# Felis catus HAO2 – FMN hydroxy acid dehydrogenase domain-containing protein [A0ABI8A0E3]

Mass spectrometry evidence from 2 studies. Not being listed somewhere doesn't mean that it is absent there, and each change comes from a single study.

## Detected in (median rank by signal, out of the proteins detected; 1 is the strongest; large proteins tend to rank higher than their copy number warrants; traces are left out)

renal cortex	no. 290 of 2600 (1 study)
renal medulla	no. 510 of 2400 (1 study)

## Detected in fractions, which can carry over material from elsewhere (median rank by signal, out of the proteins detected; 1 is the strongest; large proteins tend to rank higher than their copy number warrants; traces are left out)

kidney, amyloid fibril extract	no. 40 of 390 (1 study)